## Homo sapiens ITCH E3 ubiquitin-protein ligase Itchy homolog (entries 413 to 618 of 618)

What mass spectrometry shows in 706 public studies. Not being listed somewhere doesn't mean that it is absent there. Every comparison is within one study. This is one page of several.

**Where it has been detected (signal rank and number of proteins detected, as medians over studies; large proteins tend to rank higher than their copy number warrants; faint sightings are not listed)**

22Rv1 cells  rank 4000 of 6700 (3 studies, 380 to 4700)
prostate cancer organoids  rank 4100 of 7100 (1 study)
lung endothelial cells  rank 4500 of 8500 (1 study)
Mast97 cells  rank 4600 of 8700 (1 study)
OCI-AML2 cells  rank 3800 of 6100 (1 study)
germinal vesicle oocytes  rank 3800 of 6000 (1 study)
blood outgrowth endothelial cells  rank 4500 of 8300 (1 study)
MAST109 cells  rank 4600 of 8700 (1 study)
jejunal enteroids  rank 4100 of 6700 (1 study)
KCNR cells  rank 4600 of 8700 (1 study)
medulloblastoma  rank 4400 of 7700 (2 studies, 3900 to 4800)
MV4-11 cells  rank 4200 of 7000 (4 studies, 4000 to 5300)
sperm  rank 4100 of 6800 (2 studies, 2400 to 5800)
iPSC-derived myoblasts  rank 3800 of 5700 (1 study)
kidney endothelial cells  rank 4600 of 8500 (1 study)
midbrain organoids  rank 4000 of 6300 (1 study)
liver endothelial cells  rank 4600 of 8400 (1 study)
lymphoma cell lines  rank 4800 of 9100 (1 study)
aortic endothelial cells  rank 4700 of 8600 (1 study)
melanoma  rank 4400 of 7400 (2 studies, 4300 to 4500)
PLB-985 cells  rank 3900 of 5900 (1 study)
iPSC-derived dopaminergic neurons  rank 4800 of 8800 (1 study)
peripheral blood AML blasts  rank 3800 of 5500 (1 study)
KM12L4a cells  rank 3800 of 5600 (1 study)
patient-derived tumoroids  rank 4200 of 6600 (1 study)
soleus muscle  rank 3900 of 5800 (1 study)
A549-ACE2 cells (Homo sapiens with Severe acute respiratory syndrome-related coronavirus)  rank 3900 of 5700 (1 study)
SEM cells  rank 4700 of 8100 (1 study)
cardiac endothelial cells  rank 4800 of 8400 (1 study)
cerebral organoids  rank 4500 of 7500 (3 studies, 3400 to 4700)
U1 cells (Homo sapiens with Human immunodeficiency virus 1)  rank 4200 of 6400 (1 study)
trophectoderm-like cells  rank 4800 of 8600 (1 study)
iPSC-derived midbrain progenitor cells  rank 4300 of 6700 (1 study)
jejunal enterocytes  rank 4100 of 6200 (1 study)
mammary xenograft tumor (Homo sapiens with Mus musculus)  rank 4800 of 8100 (1 study)
lung tumor  rank 4400 of 6800 (2 studies, 4300 to 4400)
brain microvascular endothelial cells  rank 4300 of 6500 (2 studies, 3500 to 5100)
adrenal gland  rank 4300 of 6300 (1 study)
MEG-01 cells  rank 4600 of 7400 (1 study)
Huh7 cells (Homo sapiens with SARS coronavirus)  rank 4400 of 6500 (1 study)
jejunal mucosa  rank 4400 of 6400 (1 study)
choroid plexus organoids  rank 4300 of 6300 (1 study)
pancreas  rank 4300 of 6200 (1 study)
Ishikawa cells  rank 4500 of 6800 (1 study)
CD34+ hematopoietic stem/progenitor cells  rank 4600 of 7000 (1 study)
LNCaP AI cells  rank 4600 of 6700 (1 study)
skin tumor  rank 4500 of 6500 (1 study)
mesangial cells  rank 4700 of 6800 (1 study)
leukemic stem/progenitor cells  rank 5100 of 7800 (1 study)
mobilized peripheral blood CD34+ cells  rank 5300 of 8300 (1 study)
neural progenitor cells  rank 5200 of 7500 (2 studies, 5100 to 5300)

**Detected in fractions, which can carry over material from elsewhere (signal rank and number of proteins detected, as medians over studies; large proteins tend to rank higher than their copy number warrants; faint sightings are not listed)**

HIPEC cells, extracellular vesicles  rank 110 of 2200 (1 study)
HIPEC cells, extracellular vesicles (Homo sapiens with Human betaherpesvirus 5)  rank 160 of 2300 (1 study)
virions (Zaire ebolavirus with Homo sapiens)  rank 200 of 3300 (1 study)
SK-MEL-147 cells, extracellular vesicles  rank 100 of 500 (1 study)
K562 cells, lysosomal insoluble fraction  rank 380 of 3600 (1 study)
HEK293T cells, extracellular vesicles  rank 390 of 3400 (2 studies, 98 to 680)
LAPC-4 cells, extracellular vesicles  rank 600 of 5600 (1 study)
HEK293T cells, lysosomes  rank 460 of 2600 (1 study)
PANC-1 cells, extracellular vesicles  rank 550 of 2500 (1 study)
MDA-MB-231 cells, extracellular vesicles  rank 480 of 1800 (1 study)
Caco-2 cells, extracellular vesicles  rank 480 of 1700 (1 study)
angular gyrus, sarkosyl-insoluble fraction  rank 1000 of 7500 (1 study)
DOK cells, migrasomes  rank 570 of 2300 (1 study)
nasal epithelial cells, mucus  rank 790 of 4000 (1 study)
RPE1 cells, chromatin  rank 860 of 4600 (1 study)
amniotic fluid, extracellular vesicles  rank 900 of 4100 (2 studies, 710 to 1100)
hippocampus, lysis buffer extract  rank 950 of 4300 (1 study)
bronchial epithelial cells, mucus  rank 920 of 4000 (1 study)
HEK293 cells, soluble fraction  rank 980 of 4200 (1 study)
fibroblasts, cytosol (Homo sapiens with Murine respirovirus)  rank 1200 of 5900 (1 study)
hippocampus, RIPA buffer extract  rank 1000 of 4200 (1 study)
fibroblasts, cytosol  rank 1200 of 6100 (1 study)
fibroblasts, organelles  rank 1300 of 6700 (1 study)
PC-3 cells, membranes  rank 1100 of 4600 (1 study)
fibroblasts, organelles (Homo sapiens with Murine respirovirus)  rank 1300 of 6700 (1 study)
K562 cells, lysosomes  rank 980 of 3700 (1 study)
cerebral cortex, microvessels  rank 1500 of 6100 (1 study)
brain white matter, myelin  rank 1400 of 4600 (1 study)
Huh7 cells, cytoplasm  rank 1700 of 5700 (1 study)
A549 cells, early endosomes (Homo sapiens with Influenza A virus)  rank 2200 of 7400 (1 study)

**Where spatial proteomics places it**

cytosol, including cytoskeleton  HCC827 cells, NCI-H322 cells, U251 cells
cytosol  NCI-H1568 cells, NCI-H2009 cells

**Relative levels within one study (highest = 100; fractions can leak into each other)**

thyroid cancer cells 100, upper aerodigestive tract cancer cell lines 37, kidney cancer cell lines 35, pancreas cancer cell lines 33, down to biliary tract cancer cell lines 19
BT-20 cells 100, HCC38 cells 93, HCC1143 cells 80, CAL-51 cells 74, down to MCF7 cells 47
foreskin fibroblasts 100, embryoid bodies 34, induced pluripotent stem cells 32
RKO cells 100, HT-29 cells 88, induced pluripotent stem cells 48
foreskin fibroblasts 100, embryoid bodies 64, embryonic stem cells 53
MM6 cells 100, ME-1 cells 100, PL-21 cells 96, SKM-1 cells 85, down to MV4-11 cells 41
SU.86.86 cells 100, COR-L24 cells 90, KYSE-270 cells 55, TT cells 47
iPSC-derived endothelial cells 100, HUVEC 54, induced pluripotent stem cells 24
fractions of trophectoderm stem cells: extracellular vesicles 100, whole 19
CAL-33 cells 100, Jurkat cells 53, SK-N-AS cells 47, HEK293T cells 46
HuH-1 cells 100, HLF cells 99, Huh7 cells 83, HLE cells 77, down to Hep3B cells 40
A431 cells 100, NCI-H2030 cells 98, BLM cells 74, NCI-H1975 cells 63, down to K562 cells 27
SW1990 cells 100, Panc 10.05 cells 81, AsPC-1 cells 75, PANC-1 cells 73, down to HPAC cells 46
HuH-1 cells 100, HLF cells 98, Huh7 cells 82, HLE cells 77, down to PH5CH-LTm cells 35
JHOC-5 cells 100, OVSAHO cells 61, SK-OV-3 cells 52, ES-2 cells 43, down to CaOV3 cells 22
MOLM-16 cells 100, K562 cells 55, NOMO-1 cells 41
fractions of HEK293T cells: microsomes 100, whole 74, SEC61b-positive ER membrane vesicles 55
fractions of MDA-MB-231 cells: small extracellular vesicles 100, blebbisomes 42, motile vesicles 38, large extracellular vesicles 18

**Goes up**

BT-549 triple-negative breast cancer cells vs non-tumorigenic MCF-10A cells — human BT-549 breast cancer cells vs human MCF-10A breast epithelial cells — 5.6× (n=9)
DAP5 shRNA knockdown vs non-targeting shRNA — human H9 embryonic stem cells grown on Matrigel after passage on mouse feeder fibroblasts — 2.1× (n=4)
Httex1 72Q vs Httex1 16Q — urea-soluble insoluble fraction of human HEK293 cells transfected with huntingtin exon 1 constructs — 7.3× (n=3)
Httex1 72Q-GFP vs GFP alone — urea-soluble insoluble fraction of human HEK293 cells transfected with huntingtin exon 1 constructs — 4.6× (n=3)
MG132 vs DMSO in cysteine-free medium — human HEK293T cells — 1.5× (n=4)
LYSET knockout vs wild type — lysosomes purified from human HEK293T cells — 4.1× (n=3)
50 µM mitragynine (24 h) vs DMSO vehicle — human HT-29 colorectal adenocarcinoma cells — 1.6× (n=5)
induced hepatocytes vs iPSCs, both control — induced hepatocytes differentiated from human iPSCs in culture vs human induced pluripotent stem cells — 1.6× (n=5)
Ngn2-induced neurons (18 days) vs hiPSCs — human hiPSC-derived Ngn2-induced neurons vs human hiPSCs — 3.1× (n=2)
day 2 vs day 0 of neuronal differentiation — H9 human embryonic stem cells differentiating into induced neurons by NGN2 induction — 1.3× (n=2)
day 60 vs day 5 of maturation, cTnC D65A mutant — human iPSC-derived cardiomyocytes — 4.9× (n=3)
iPSC-derived endothelial cells (day 21) vs undifferentiated iPSCs — human iPSC-derived endothelial cells vs human induced pluripotent stem cells — 4.3× (n=3)
day 17 of differentiation vs day 0 — human induced pluripotent stem cells differentiated into keratinocytes in culture — 2.3× (n=5)
day 13 of differentiation vs day 0 iPSCs — human Ff-I01 iPSCs differentiated into hepatocyte-like cells in 2D culture — 1.6× (n=3)
day 21 of differentiation vs day 0 iPSCs — human Ff-I01 iPSCs differentiated into hepatocyte-like cells in 2D culture — 2× (n=3)
basal-out suspension culture vs Matrigel culture, both in differentiation medium for 6 days — human jejunal enteroids derived from adult stem cells — 1.8× (n=4)
chronic BRAF-inhibitor resistant vs parental, both DMSO-treated — human K029A melanoma cells — 1.5× (n=3)
MYLIP knockdown vs non-targeting control — lysosomes isolated by Lyso-IP from human K562 CRISPRi cells (total lysosomal extract) — 1.4× (n=3)
ATP6V1E1 knockdown vs non-targeting control — lysosomes isolated by Lyso-IP from human K562 CRISPRi cells (total lysosomal extract) — 1.8× (n=3)
CL1-5 cell line vs CL1-0 cell line — membrane proteins from human lung adenocarcinoma cell lines — quantified only in CL1-5 (n=3)
MDA-MB-231 triple-negative breast cancer cells vs non-tumorigenic MCF-10A cells — human MDA-MB-231 breast cancer cells vs human MCF-10A breast epithelial cells — 5.7× (n=9)

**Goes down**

22Rv1 prostate cancer cells vs benign RWPE-1 cells, both in MEM — human 22Rv1 prostate cancer cells vs human RWPE-1 benign prostate epithelial cells — 1.8× (n=3)
thalidomide-degrader-resistant vs parental — human A1847 ovarian cancer cells — 1.6× (n=4)
chronic granulomatous disease vs healthy — purified blood neutrophil granulocytes from humans — 1.7× (n=5)
leukocyte adhesion deficiency vs healthy — purified blood neutrophil granulocytes from humans — 2.1× (n=3)
development group (neonates and infants) vs children and adults — brain microvessels isolated from post-mortem human cortex — 1.5× (n=10)
HSV-1 infection 48 h vs 0 h — human gingival fibroblasts cultured in vitro — 1.6× (n=3)
5 µM FRB44 vs untreated — patient-derived GNS166 glioma stem cells cultured as adherent neural stem cell cultures — 1.8× (n=4)
5 µM FRB56 vs untreated — patient-derived GNS166 glioma stem cells cultured as adherent neural stem cell cultures — 1.8× (n=4)
iPSC 201B7 vs parental dermal fibroblasts — human induced pluripotent stem cells 201B7 vs human dermal fibroblasts HDF1388 in culture — 2.1× (n=3)
day 7 of neuronal differentiation vs undifferentiated iPSCs — human KOLF2.1J iPSCs differentiated into neurons in culture — 1.6× (n=5)
day 10 of neuronal differentiation vs undifferentiated iPSCs — human KOLF2.1J iPSCs differentiated into neurons in culture — 2.4× (n=5)
day 14 of neuronal differentiation vs undifferentiated iPSCs — human KOLF2.1J iPSCs differentiated into neurons in culture — 2.2× (n=5)
day 21 of neuronal differentiation vs undifferentiated iPSCs — human KOLF2.1J iPSCs differentiated into neurons in culture — 2.4× (n=5)
day 28 of neuronal differentiation vs undifferentiated iPSCs — human KOLF2.1J iPSCs differentiated into neurons in culture — 3× (n=5)
HSV-1 (MOI 0.1, 5 days) vs mock infection — human iPSC-derived (KOLF2.1J) neurons differentiated for 21 days — 1.7× (n=3)
HSV-1 (MOI 1, 5 days) vs mock infection — human iPSC-derived (KOLF2.1J) neurons differentiated for 21 days — 1.7× (n=3)
PMA vs untreated, in SNORD91A-inactivated cells — human K562 cells with SNORD91A gene inactivated — 1.6× (n=4)
differentiation day 1 (24 h) vs proliferating myoblasts (day -1) — immortalized human KM155C25 skeletal muscle satellite cells — 1.4× (n=3)
lymphocyte-rich hepatocellular carcinoma vs adjacent normal tissue — formalin-fixed paraffin-embedded liver tissue from patients with hepatocellular carcinoma — 2.5× (n=13)
LNCaP prostate cancer cells vs benign RWPE-1 cells, both in MEM — human LNCaP prostate cancer cells vs human RWPE-1 benign prostate epithelial cells — 1.8× (n=3)
co-culture with neural progenitor cells vs spheroids alone — human MCF-7 breast cancer cells FACS-sorted from 3D spheroids — 1.3× (n=4)
radioresistant vs parental (radiosensitive) — human MDA-MB-231 triple-negative breast cancer cells — 1.5× (n=3)
5 uM brequinar (24 h) vs DMSO — human PaTu-8902 pancreatic cancer cells — 1.4× (n=3)
hypoxia (1% O2, 24 h) vs normoxia (20% O2, 24 h) — primary proximal tubular epithelial cells cultured from human kidney — 1.3× (n=3)
day 3 vs day 0 of neuronal induction, 2D culture — human ReNcell neural stem cells differentiated into neurons — 1.5× (n=2)
retinoic acid then retinoic acid plus TPA in 10% FBS for 6 days vs undifferentiated — human SH-SY5Y neuroblastoma cells — 1.6× (n=3)
retinoic acid in 3% FBS for 6 days vs undifferentiated — human SH-SY5Y neuroblastoma cells — 1.9× (n=3)
2 days after wounding vs 1 day after wounding — full-thickness skin biopsies from leg wounds of healthy older adults — 1.4× (n=14)
7 days after wounding vs 1 day after wounding — full-thickness skin biopsies from leg wounds of healthy older adults — 1.4× (n=14)
chronic vs acute stimulation at day 8 — in vitro stimulated primary human T cells — 3.2× (n=3)

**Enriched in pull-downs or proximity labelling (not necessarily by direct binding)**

HA-SARS-CoV-2 ORF3 pull-down vs control pull-down — anti-HA pull-downs from human A549 cells expressing HA-tagged viral proteins — 4.2× (n=4)
HA-Ub-PA probe pull-down vs no-probe control — anti-HA pull-downs of lysate from human BT549 breast cancer cells — 3× (n=2)
2E7 antibody pull-down vs control IgG pull-down, both with in situ crosslinking — antibody pull-downs from live cultured human cells — quantified only in 2E7 crosslinked (n=2)
GRA35-HA pull-down vs untagged control pull-down — anti-HA pull-downs from human foreskin fibroblasts infected with Toxoplasma gondii — 8.3× (n=4)
CD47 pull-down vs control vector — anti-HA pull-downs from human glioblastoma cells — quantified only in CD47 full length (n=3)
miniTurbo-NEDD4-1 proximity labeling vs miniTurbo alone — streptavidin pull-downs of biotinylated proteins from human T-REx Flp-In HEK293 cells expressing Flag-miniTurbo — 6.7× (n=2)
EPHB6-BirA*-FLAG pull-down vs YFP-BirA*-FLAG control — streptavidin pull-downs from human Flp-In T-REx HEK293 cells expressing BirA* fusion proteins, treated with tetracycline and biotin — quantified only in EPHB6 bait (n=3)
CPOX-HA pull-down vs mock — anti-HA pull-downs from human HEK293 cells — quantified only in CPOX-HA (n=4)
TurboID-TMEM192 vs cytosolic TurboID-NES, both after starvation and replenishment — streptavidin pull-downs of biotinylated proteins from human Flp-In T-REx 293 cells expressing TurboID fusions — 6.1× (n=3)
ubiquitin pull-down vs empty beads — Strep-Tactin pull-downs from human HEK293T cell lysate — quantified only in ubiquitin (n=3)
wild-type FLAG-TMEM106B pull-down vs negative control — anti-FLAG pull-downs from human HEK293T cells transiently transfected with 3xFLAG-TMEM106B — 2.1× (n=3)
FLAG-TMEM106B K3A/K14A pull-down vs negative control — anti-FLAG pull-downs from human HEK293T cells transiently transfected with 3xFLAG-TMEM106B — 2.2× (n=3)
Flag-p62 pull-down vs empty vector pull-down — anti-Flag pull-downs from human HEK293T cells — quantified only in Flag-p62 (n=3)
EPHA2-BirA*-FLAG BioID vs YFP-BirA*-FLAG control — streptavidin pull-downs from human HEK293 T-REx cells expressing BirA*-FLAG fusions, induced with tetracycline and treated with biotin — quantified only in EPHA2 BioID (n=3)
PRPF6 pull-down vs no-antibody control — immunoprecipitates from iPSC-derived human neural stem cells (day 15) — quantified only in PRPF6 IP (n=4)
LAMTOR1-GFP pull-down vs GFP alone, in USP32 wild-type cells — GFP-Trap pull-downs from transfected human RPE-1 cells — quantified only in USP32 WT (n=3)
HA-Ub-PA probe pull-down vs no-probe control — anti-HA pull-downs from human SH-SY5Y neuroblastoma cell lysates — 7× (n=2)
anti-gH IP of cells with wild-type gO virions vs uninfected cells — anti-gH immunoprecipitates from human TIME microvascular endothelial cells — quantified only in WT virions (n=3)
surface-biotinylated capture vs control capture, normoxia — streptavidin pull-downs from human U87MG glioma cells — quantified only in Surface normoxia (n=3)
endocytosed biotinylated capture vs control capture, normoxia — streptavidin pull-downs from human U87MG glioma cells — quantified only in Endocytosed normoxia (n=3)
endocytosed biotinylated capture vs control capture, hypoxia — streptavidin pull-downs from human U87MG glioma cells — quantified only in Endocytosed hypoxia (n=3)

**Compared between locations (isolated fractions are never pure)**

P1 subpopulation vs unfractionated bulk sEVs — Homo sapiens cardiac progenitor cells extracellular vesicles — 2.2× higher (n=4)
P2 subpopulation vs unfractionated bulk sEVs — Homo sapiens cardiac progenitor cells extracellular vesicles — 2× higher (n=4)
MAIT cells vs non-MAIT CD8+ T cells — FACS-sorted T cell populations from peripheral blood of healthy adult volunteers — 3.2× higher (n=3)
nucleus vs cytosol, resting cells — Homo sapiens CD4+ T cells — 3.3× lower (n=3)
membrane/organelle fraction vs cytosol, resting cells — Homo sapiens CD4+ T cells — 2.3× lower (n=3)
exomeres vs extracellular vesicle pellet, 2D culture — conditioned medium of human DiFi colorectal cancer cells — 9.4× lower (n=3)
supermeres vs extracellular vesicle pellet, 2D culture — conditioned medium of human DiFi colorectal cancer cells — quantified only in EV pellet 2D (n=3)
fibroblasts vs iPSCs — Homo sapiens — 3.1× higher (n=3)
foreskin fibroblasts vs HS980 embryonic stem cells — Homo sapiens — 1.9× higher (n=3)
HT-29 cells vs iPSCs — Homo sapiens — 1.7× higher (n=3)
HUVECs vs iPSCs — Homo sapiens — 2.2× higher (n=3)
100,000 g pellet vs 10,000 g pellet — extracellular vesicles from conditioned medium of human Jurkat cells — 2× higher (n=3)
KURAMOCHI vs OVSAHO cells — Homo sapiens — 2× lower (n=6)
MoVes vs small EVs — extracellular vesicles from human MDA-MB-231 breast cancer cells — 2.6× lower (n=3)
nucleus vs cytosol — human neural stem cells — 1.8× higher (n=4)
RKO cells vs iPSCs — Homo sapiens — 1.9× higher (n=3)
small extracellular vesicles vs cell lysate — human SW480 colorectal cancer cells — quantified only in SW480 sEV (n=3)
small extracellular vesicles vs cell lysate — human SW620 colorectal cancer cells — quantified only in SW620 sEV (n=3)
extracellular vesicles vs whole cell lysate — Homo sapiens trophectoderm stem cells — 5.2× higher (n=6)

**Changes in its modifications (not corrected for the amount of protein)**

K478 ubiquitylation (GlyGly on lysine) (Q96J02): atrial fibrillation vs sinus rhythm — left atrial appendage tissue of patients undergoing cardiac valve surgery — 2.7× higher (n=3)
S217 phosphorylation (Q96J02): vvDD-IL2 vaccinia virus infection vs mock — human PANC-1 pancreatic carcinoma cells — 1.5× higher (n=4)
S221 phosphorylation (Q96J02): MRTX1257 (72 h) vs DMSO — human NCI-H358 lung cancer cells — 1.6× lower (n=4)
S236 phosphorylation (Q96J02): 10% serum (10 min) vs untreated — human BT-474 cells — 1.6× higher (n=4)
S240 phosphorylation (Q96J02): 30 min anti-IgM stimulation vs unstimulated, both with DMSO solvent — human BL-2 Burkitt lymphoma cells — 1.6× lower (n=2)
S240 phosphorylation (Q96J02): 10% serum (10 min) vs untreated — human cardiac myocytes (HCM) in culture — 1.6× lower (n=4)
S240 phosphorylation (Q96J02): 10% serum (10 min) vs untreated — human DLD-1 cells — 1.8× lower (n=4)
S240 phosphorylation (Q96J02): 10% serum (10 min) vs untreated — human HaCaT cells — 2.3× lower (n=4)
S240 phosphorylation (Q96J02): glucagon vs vehicle — human hepatocellular carcinoma cells, phosphopeptide-enriched — 4.3× lower (n=4)
S240 phosphorylation (Q96J02): 10% serum (10 min) vs untreated — human MIA PaCa-2 cells — 3.3× lower (n=4)
S240 phosphorylation (Q96J02): cisplatin for 24 h vs untreated, V5-CT45 cells — human OVCAR5 ovarian cancer cells — 1.7× higher (n=4)
S240 phosphorylation (Q96J02): hypoxia and glucose deprivation vs normoxia and glucose-replete — human T24 bladder cancer cells — 1.9× lower (n=3)
S240 phosphorylation (Q96J02): 10 µM L41 (72 h) vs untreated — human U251 glioblastoma cells — 1.6× higher (n=4)
Y420 phosphotyrosine (Q96J02): BTK L528W vs wild-type BTK, both DMSO-treated — human TMD8 lymphoma cells expressing BTK — 1.4× lower (n=2)